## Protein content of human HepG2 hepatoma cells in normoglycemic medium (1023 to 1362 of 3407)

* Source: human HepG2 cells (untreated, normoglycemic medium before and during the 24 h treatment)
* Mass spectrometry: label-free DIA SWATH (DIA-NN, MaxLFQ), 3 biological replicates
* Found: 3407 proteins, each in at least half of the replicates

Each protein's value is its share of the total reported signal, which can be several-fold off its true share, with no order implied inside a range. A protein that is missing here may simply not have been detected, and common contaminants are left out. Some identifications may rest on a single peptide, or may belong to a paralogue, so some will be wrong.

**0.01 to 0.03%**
gene,accession,description
ABCB1,P08183,ATP-dependent translocase ABCB1
ACSL1,P33121,Long-chain-fatty-acid--CoA ligase 1
ACSL4,O60488,Long-chain-fatty-acid--CoA ligase 4
ACTG1,P63261,"Actin, cytoplasmic 2"
ADFP,ADFP,
ADH6,P28332,Alcohol dehydrogenase 6
ADSS,ADSS,
AFG3L2,Q9Y4W6,Mitochondrial inner membrane m-AAA protease component AFG3L2
ALD,ALD,
AP1M1,Q9BXS5,AP-1 complex subunit mu-1
AP2A2,O94973,AP-2 complex subunit alpha-2
AP2S1,P53680,AP-2 complex subunit sigma
AP3B1,O00203,AP-3 complex subunit beta-1
ARF6,P62330,ADP-ribosylation factor 6
ARFIP1,P53367,Arfaptin-1
ARHGAP17,Q68EM7,Rho GTPase-activating protein 17
ARID3A,Q99856,AT-rich interactive domain-containing protein 3A
ARL8A,Q96BM9,ADP-ribosylation factor-like protein 8A
ARSB,P15848,Arylsulfatase B
ASF1B,Q9NVP2,Histone chaperone ASF1B
ATAD3B,Q5T9A4,ATPase family AAA domain-containing protein 3B
ATP5MJ,P56378,"ATP synthase F(0) complex subunit j, mitochondrial"
ATP6V0D1,P61421,V-type proton ATPase subunit d 1
ATP6V1B2,P21281,"V-type proton ATPase subunit B, brain isoform"
BCLAF1,Q9NYF8,Bcl-2-associated transcription factor 1
BOP1,Q14137,Ribosome biogenesis protein BOP1
BRIP1,Q9BX63,Fanconi anemia group J protein
BYSL,Q13895,Bystin
BZW1,Q7L1Q6,eIF5-mimic protein 2
C7orf20,C7orf20,
C8orf30A,C8orf30A,
CALD1,Q05682,Caldesmon
CAMKK2,Q96RR4,Calcium/calmodulin-dependent protein kinase kinase 2
CBFB,Q13951,Core-binding factor subunit beta
CD59,P13987,CD59 glycoprotein
CELF1,Q92879,CUGBP Elav-like family member 1
CEPT1,Q9Y6K0,Choline/ethanolaminephosphotransferase 1
CERS2,Q96G23,Ceramide synthase 2
CES1,P23141,Liver carboxylesterase 1
CFDP1,Q9UEE9,Craniofacial development protein 1
CHRAC1,Q9NRG0,Chromatin accessibility complex protein 1
CIRBP,Q14011,Cold-inducible RNA-binding protein
CISD2,Q8N5K1,CDGSH iron-sulfur domain-containing protein 2
CKAP5,Q14008,Cytoskeleton-associated protein 5
CLPX,O76031,"ATP-dependent clpX-like chaperone, mitochondrial"
CLTB,P09497,Clathrin light chain B
CNN2,Q99439,Calponin-2
COASY,Q13057,Bifunctional coenzyme A synthase
COL1A1,P02452,Collagen alpha-1(I) chain
COPS6,Q7L5N1,COP9 signalosome complex subunit 6
COPS8,Q99627,COP9 signalosome complex subunit 8
CPD,O75976,Carboxypeptidase D
CPLX2,Q6PUV4,Complexin-2
CPNE3,O75131,Copine-3
CPSF3,Q9UKF6,Cleavage and polyadenylation specificity factor subunit 3
CPSF6,Q16630,Cleavage and polyadenylation specificity factor subunit 6
CPSF7,Q8N684,Cleavage and polyadenylation specificity factor subunit 7
CSNK2A1,P68400,Casein kinase II subunit alpha
CSTF2,P33240,Cleavage stimulation factor subunit 2
CTBP1,Q13363,C-terminal-binding protein 1
CTNNA1,P35221,Catenin alpha-1
CTPS2,Q9NRF8,CTP synthase 2
CTSH,P09668,Pro-cathepsin H
CWF19L2,Q2TBE0,CWF19-like protein 2
CYFIP1,Q7L576,Cytoplasmic FMR1-interacting protein 1
DAP3,P51398,Small ribosomal subunit protein mS29
DCAF13,Q9NV06,DDB1- and CUL4-associated factor 13
DCTD,P32321,Deoxycytidylate deaminase
DDI2,Q5TDH0,Protein DDI1 homolog 2
DDX51,Q8N8A6,ATP-dependent RNA helicase DDX51
DIABLO,Q9NR28,Diablo IAP-binding mitochondrial protein
DKC1,O60832,H/ACA ribonucleoprotein complex subunit DKC1
DKFZp564A2282,DKFZp564A2282,Uncharacterized protein DKFZp564A2282
DKFZp586I1023,DKFZp586I1023,Uncharacterized protein DKFZp586I1023
DKFZp666G145,DKFZp666G145,Protein Dr1
DKFZp667H197,DKFZp667H197,RNA-binding protein 12
DKFZp686A01208,DKFZp686A01208,Uncharacterized protein DKFZp686A01208
DNAJC7,Q99615,DnaJ homolog subfamily C member 7
DNM1L,O00429,Dynamin-1-like protein
DNM2,P50570,Dynamin-2
DNM3,Q9UQ16,Dynamin-3
EIF1AX,P47813,"Eukaryotic translation initiation factor 1A, X-chromosomal"
EIF2A,Q9BY44,Eukaryotic translation initiation factor 2A
EIF3S1,EIF3S1,
ENO2,P09104,Gamma-enolase
ERH,P84090,Enhancer of rudimentary homolog
ETHE1,O95571,"Persulfide dioxygenase ETHE1, mitochondrial"
EXOSC2,Q13868,Exosome complex component RRP4
FBXO22,Q8NEZ5,F-box only protein 22
FLNB,O75369,Filamin-B
FTCD,O95954,Formimidoyltransferase-cyclodeaminase
FXR1,P51114,RNA-binding protein FXR1
G3BP2,Q9UN86,Ras GTPase-activating protein-binding protein 2
GAPD,GAPD,
GCC1,Q96CN9,GRIP and coiled-coil domain-containing protein 1
GCLC,P48506,Glutamate--cysteine ligase catalytic subunit
GDI1,P31150,Rab GDP dissociation inhibitor alpha
GFUS,Q13630,GDP-L-fucose synthase
GLDC,P23378,"Glycine dehydrogenase (decarboxylating), mitochondrial"
GNL3,Q9BVP2,Guanine nucleotide-binding protein-like 3
GPS1,Q13098,COP9 signalosome complex subunit 1
GRB2,P62993,Growth factor receptor-bound protein 2
GRSF1,Q12849,G-rich sequence factor 1
GSTM3,P21266,Glutathione S-transferase Mu 3
GYG1,P46976,Glycogenin-1
H2A/k,H2A/k,
H3-7,Q5TEC6,Histone H3-7
HARS1,P12081,"Histidine--tRNA ligase, cytoplasmic"
HCFC1,P51610,Host cell factor 1
hCG_1994130,hCG_1994130,Small ribosomal subunit protein uS8
hCG_2022736,hCG_2022736,
hCG_2024613,hCG_2024613,
hCG_2027080,hCG_2027080,
hCG_30204,hCG_30204,
HECTD1,Q9ULT8,E3 ubiquitin-protein ligase HECTD1
HEL-S-100,HEL-S-100,N-acetylneuraminate-9-phosphate synthase
HEL-S-156an,HEL-S-156an,Purine nucleoside phosphorylase
HEL-S-2,HEL-S-2,
HEL-S-271,HEL-S-271,ATP synthase subunit beta
HEL-S-275,HEL-S-275,Proteasome subunit alpha type-1
HEL-S-277,HEL-S-277,DDAH2
HEL-S-80p,HEL-S-80p,
HEL60,HEL60,
HERC2,O95714,E3 ubiquitin-protein ligase HERC2
HIBADH,P31937,"3-hydroxyisobutyrate dehydrogenase, mitochondrial"
HMGA1,P17096,High mobility group protein HMG-I/HMG-Y
HMGA2,P52926,High mobility group protein HMGI-C
HMGB3,O15347,High mobility group protein B3
HMGCS1,Q01581,"Hydroxymethylglutaryl-CoA synthase, cytoplasmic"
HNMT,P50135,Histamine N-methyltransferase
HNRNPK,P61978,Heterogeneous nuclear ribonucleoprotein K
HP1BP3,Q5SSJ5,Heterochromatin protein 1-binding protein 3
HS2ST1,Q7LGA3,Heparan sulfate 2-O-sulfotransferase 1
HSDL2,Q6YN16,Hydroxysteroid dehydrogenase-like protein 2
HSPA4L,O95757,Heat shock 70 kDa protein 4L
HSPA8,P11142,Heat shock cognate 71 kDa protein
HUWE1,Q7Z6Z7,E3 ubiquitin-protein ligase HUWE1
IDH3A,P50213,"Isocitrate dehydrogenase [NAD] subunit alpha, mitochondrial"
IDH3B,O43837,"Isocitrate dehydrogenase [NAD] subunit beta, mitochondrial"
IDI1,Q13907,Isopentenyl-diphosphate Delta-isomerase 1
IGF2BP2,Q9Y6M1,Insulin-like growth factor 2 mRNA-binding protein 2
IGFBP1,P08833,Insulin-like growth factor-binding protein 1
IKIP,IKIP,
IPO4,Q8TEX9,Importin-4
ITPR1,Q14643,"Inositol 1,4,5-trisphosphate-gated calcium channel ITPR1"
KHK,P50053,Ketohexokinase
KIF20A,O95235,Kinesin-like protein KIF20A
KLC4,Q9NSK0,Kinesin light chain 4
LAMP2,P13473,Lysosome-associated membrane glycoprotein 2
LANCL1,O43813,Glutathione S-transferase LANCL1
LARS1,Q9P2J5,"Leucine--tRNA ligase, cytoplasmic"
LDAH,Q9H6V9,Lipid droplet-associated hydrolase
LMNB2,Q03252,Lamin-B2
LOC102724159,LOC102724159,
LRRC1,Q9BTT6,Leucine-rich repeat-containing protein 1
LSM1,O15116,U6 snRNA-associated Sm-like protein LSm1
MAGT1,Q9H0U3,Dolichyl-diphosphooligosaccharide--protein glycosyltransferase subunit MAGT1
MAPRE2,Q15555,Microtubule-associated protein RP/EB family member 2
MARS1,P56192,"Methionine--tRNA ligase, cytoplasmic"
MAT2B,Q9NZL9,Methionine adenosyltransferase 2 subunit beta
MATR3,P43243,Matrin-3
MCEE,Q96PE7,"Methylmalonyl-CoA epimerase, mitochondrial"
MCM3,P25205,DNA replication licensing factor MCM3
METTL7A,METTL7A,
MFN2,O95140,Mitofusin-2
MGME1,Q9BQP7,Mitochondrial genome maintenance exonuclease 1
MRPL11,Q9Y3B7,Large ribosomal subunit protein uL11m
MRPL15,Q9P015,Large ribosomal subunit protein uL15m
MRPL18,Q9H0U6,Large ribosomal subunit protein uL18m
MRPL3,P09001,Large ribosomal subunit protein uL3m
MRPL37,Q9BZE1,Large ribosomal subunit protein mL37
MRPL38,Q96DV4,Large ribosomal subunit protein mL38
MRPL39,Q9NYK5,Large ribosomal subunit protein mL39
MRPL4,Q9BYD3,Large ribosomal subunit protein uL4m
MRPL44,Q9H9J2,Large ribosomal subunit protein mL44
MRPL58,Q14197,Large ribosomal subunit protein mL62
MRPS22,P82650,Small ribosomal subunit protein mS22
MRPS27,Q92552,Small ribosomal subunit protein mS27
MRPS34,P82930,Small ribosomal subunit protein mS34
MRPS7,Q9Y2R9,Small ribosomal subunit protein uS7m
MRPS9,P82933,Small ribosomal subunit protein uS9m
MSH2,P43246,DNA mismatch repair protein Msh2
MTHFD1L,Q6UB35,"Monofunctional C1-tetrahydrofolate synthase, mitochondrial"
MUT,MUT,
MYH10,P35580,Myosin-10
MYO1A,Q9UBC5,Unconventional myosin-Ia
NDUFAF2,Q8N183,NADH dehydrogenase [ubiquinone] 1 alpha subcomplex assembly factor 2
NDUFB1,O75438,NADH dehydrogenase [ubiquinone] 1 beta subcomplex subunit 1
NDUFB3,O43676,NADH dehydrogenase [ubiquinone] 1 beta subcomplex subunit 3
NDUFC2,O95298,NADH dehydrogenase [ubiquinone] 1 subunit C2
NDUFS4,O43181,"NADH dehydrogenase [ubiquinone] iron-sulfur protein 4, mitochondrial"
NDUFS5,O43920,NADH dehydrogenase [ubiquinone] iron-sulfur protein 5
NDUFS6,O75380,"NADH dehydrogenase [ubiquinone] iron-sulfur protein 6, mitochondrial"
NFS1,Q9Y697,Cysteine desulfurase
NIP7,Q9Y221,60S ribosome subunit biogenesis protein NIP7 homolog
NIPSNAP2,O75323,Protein NipSnap homolog 2
NLE1,Q9NVX2,Notchless protein homolog 1
NOB1,Q9ULX3,RNA-binding protein NOB1
NOP2,P46087,28S rRNA (cytosine(4447)-C(5))-methyltransferase
NPC2,P61916,NPC intracellular cholesterol transporter 2
NPLOC4,Q8TAT6,Nuclear protein localization protein 4 homolog
NQO2,P16083,Ribosyldihydronicotinamide dehydrogenase [quinone]
NSUN2,Q08J23,RNA cytosine C(5)-methyltransferase NSUN2
NUCB2,P80303,Nucleobindin-2
NUDCD1,Q96RS6,NudC domain-containing protein 1
NUP85,Q9BW27,Nuclear pore complex protein Nup85
NUP93,Q8N1F7,Nuclear pore complex protein Nup93
NUP98,P52948,Nuclear pore complex protein Nup98-Nup96
OCIAD1,Q9NX40,OCIA domain-containing protein 1
OGDH,Q02218,2-oxoglutarate dehydrogenase complex component E1
OGFR,Q9NZT2,Opioid growth factor receptor
P3H1,Q32P28,Prolyl 3-hydroxylase 1
PCCB,P05166,"Propionyl-CoA carboxylase beta chain, mitochondrial"
PDCD10,Q9BUL8,Programmed cell death protein 10
PDE12,Q6L8Q7,"2',5'-phosphodiesterase 12"
PDHX,O00330,"Pyruvate dehydrogenase protein X component, mitochondrial"
PDXDC1,Q6P996,Pyridoxal-dependent decarboxylase domain-containing protein 1
PFDN6,O15212,Prefoldin subunit 6
PHC2,Q8IXK0,Polyhomeotic-like protein 2
PIR,O00625,Pirin
PKP2,Q99959,Plakophilin-2
PKP3,Q9Y446,Plakophilin-3
PNPT1,Q8TCS8,"Polyribonucleotide nucleotidyltransferase 1, mitochondrial"
POLDIP2,Q9Y2S7,Polymerase delta-interacting protein 2
POLR1C,O15160,DNA-directed RNA polymerases I and III subunit RPAC1
POLR2E,P19388,"DNA-directed RNA polymerases I, II, and III subunit RPABC1"
POLR3A,O14802,DNA-directed RNA polymerase III subunit RPC1
PPHLN1,Q8NEY8,Periphilin-1
PPP1CC,P36873,Serine/threonine-protein phosphatase PP1-gamma catalytic subunit
PPP4C,P60510,Serine/threonine-protein phosphatase 4 catalytic subunit
PPWD1,Q96BP3,Peptidylprolyl isomerase domain and WD repeat-containing protein 1
PREP,P48147,Prolyl endopeptidase
PRKDC,P78527,DNA-dependent protein kinase catalytic subunit
PRMT5,O14744,Protein arginine N-methyltransferase 5
PROSC,PROSC,
PRPF31,Q8WWY3,U4/U6 small nuclear ribonucleoprotein Prp31
PRPF40A,O75400,Pre-mRNA-processing factor 40 homolog A
PRPS1,P60891,Ribose-phosphate pyrophosphokinase 1
PRPSAP1,Q14558,Phosphoribosyl pyrophosphate synthase-associated protein 1
PSMD3,O43242,26S proteasome non-ATPase regulatory subunit 3
PSMD4,P55036,26S proteasome non-ATPase regulatory subunit 4
PSMD7,P51665,26S proteasome non-ATPase regulatory subunit 7
PSMD9,O00233,26S proteasome non-ATPase regulatory subunit 9
PTPN1,P18031,Tyrosine-protein phosphatase non-receptor type 1
PWP1,Q13610,Periodic tryptophan protein 1 homolog
PYGB,P11216,"Glycogen phosphorylase, brain form"
RAB18,Q9NP72,Ras-related protein Rab-18
RAB33B,Q9H082,Ras-related protein Rab-33B
RABEPK,Q7Z6M1,Rab9 effector protein with kelch motifs
RALB,P11234,Ras-related protein Ral-B
RANBP3,Q9H6Z4,Ran-binding protein 3
RBBP4,Q09028,Histone-binding protein RBBP4
RBM17,Q96I25,Splicing factor 45
RBM4,Q9BWF3,RNA-binding protein 4
RBM8,RBM8,
RBP1,P09455,Retinol-binding protein 1
RCN2,Q14257,Reticulocalbin-2
RECQL,P46063,ATP-dependent DNA helicase Q1
RETSAT,Q6NUM9,"All-trans-retinol 13,14-reductase"
RFC2,P35250,Replication factor C subunit 2
RHOA,P61586,Transforming protein RhoA
RHOT2,Q8IXI1,Mitochondrial Rho GTPase 2
RPA3,P35244,Replication protein A 14 kDa subunit
RPIA,P49247,Ribose-5-phosphate isomerase
RPL19,P84098,Large ribosomal subunit protein eL19
RPL21,P46778,Large ribosomal subunit protein eL21
RPL29,P47914,Large ribosomal subunit protein eL29
RPL35,P42766,Large ribosomal subunit protein uL29
RPS15,P62841,Small ribosomal subunit protein uS19
S100A1,P23297,Protein S100-A1
S100A13,Q99584,Protein S100-A13
SAR1B,Q9Y6B6,Small COPII coat GTPase SAR1B
SART3,Q15020,"Spliceosome associated factor 3, U4/U6 recycling protein"
SBDS,Q9Y3A5,Ribosome maturation protein SBDS
SCCPDH,Q8NBX0,Saccharopine dehydrogenase-like oxidoreductase
SDF4,Q9BRK5,45 kDa calcium-binding protein
SEC22B,O75396,Vesicle-trafficking protein SEC22b
SEC24A,O95486,Protein transport protein Sec24A
SEC24D,O94855,Protein transport protein Sec24D
SERPINA3,P01011,Alpha-1-antichymotrypsin
SGTA,O43765,Small glutamine-rich tetratricopeptide repeat-containing protein alpha
SHMT1,P34896,"Serine hydroxymethyltransferase, cytosolic"
SLC25A13,Q9UJS0,"Electrogenic aspartate/glutamate antiporter SLC25A13, mitochondrial"
SLC38A2,Q96QD8,Sodium-coupled neutral amino acid symporter 2
SLC7A5,Q01650,Large neutral amino acids transporter small subunit 1
SMARCA1,P28370,SWI/SNF-related matrix-associated actin-dependent regulator of chromatin subfamily A member 1
SNRPB2,P08579,U2 small nuclear ribonucleoprotein B''
SNRPC,P09234,U1 small nuclear ribonucleoprotein C
SNW1,Q13573,SNW domain-containing protein 1
SNX2,O60749,Sorting nexin-2
SORL1,Q92673,Sortilin-related receptor
SPCS2,Q15005,Signal peptidase complex subunit 2
SRP19,P09132,Signal recognition particle 19 kDa protein
SRP54,P61011,Signal recognition particle subunit SRP54
SRPR,SRPR,
SRRM2,Q9UQ35,Serine/arginine repetitive matrix protein 2
SSR3,Q9UNL2,Translocon-associated protein subunit gamma
STARD10,Q9Y365,START domain-containing protein 10
STAT1,P42224,Signal transducer and activator of transcription 1-alpha/beta
STUB1,Q9UNE7,E3 ubiquitin-protein ligase CHIP
SUPT5H,O00267,Transcription elongation factor SPT5
TACO1,Q9BSH4,Translational activator of cytochrome c oxidase 1
TBC1D31,Q96DN5,TBC1 domain family member 31
TBRG4,Q969Z0,FAST kinase domain-containing protein 4
TCERG1,O14776,Transcription elongation regulator 1
TFAM,Q00059,"Transcription factor A, mitochondrial"
TIMM8B,Q9Y5J9,Mitochondrial import inner membrane translocase subunit Tim8 B
TK1,P04183,"Thymidine kinase, cytosolic"
TMED5,Q9Y3A6,Transmembrane emp24 domain-containing protein 5
TMEM123,Q8N131,Porimin
TMEM2,TMEM2,
TMEM41A,Q96HV5,Transmembrane protein 41A
TMEM43,Q9BTV4,Transmembrane protein 43
TOMM40,O96008,Mitochondrial import receptor subunit TOM40 homolog
TOMM5,Q8N4H5,Mitochondrial import receptor subunit TOM5 homolog
TOR1AIP1,Q5JTV8,Torsin-1A-interacting protein 1
TPMT,P51580,Thiopurine S-methyltransferase
TPR,P12270,Nucleoprotein TPR
TRIM25,Q14258,E3 ubiquitin/ISG15 ligase TRIM25
TROVE2,TROVE2,
TSFM,P43897,"Elongation factor Ts, mitochondrial"
TTLL12,Q14166,Tubulin--tyrosine ligase-like protein 12
TUBB2A,Q13885,Tubulin beta-2A chain
TWF1,Q12792,Twinfilin-1
UBE2K,P61086,Ubiquitin-conjugating enzyme E2 K
UBL5,Q9BZL1,Ubiquitin-like protein 5
UCHL5,Q9Y5K5,Ubiquitin carboxyl-terminal hydrolase isozyme L5
UQCRH,P07919,"Cytochrome b-c1 complex subunit 6, mitochondrial"
UROD,P06132,Uroporphyrinogen decarboxylase
USP10,Q14694,Ubiquitin carboxyl-terminal hydrolase 10
VAMP8,Q9BV40,Vesicle-associated membrane protein 8
VKORC1,Q9BQB6,Vitamin K epoxide reductase complex subunit 1
VPS25,Q9BRG1,Vacuolar protein-sorting-associated protein 25
WDR12,Q9GZL7,Ribosome biogenesis protein WDR12
WDR18,Q9BV38,WD repeat-containing protein 18
WDR26,Q9H7D7,WD repeat-containing protein 26
WDR61,WDR61,
YKT6,O15498,Synaptobrevin homolog YKT6
ZFPL1,O95159,Zinc finger protein-like 1
ZNF638,Q14966,Zinc finger protein 638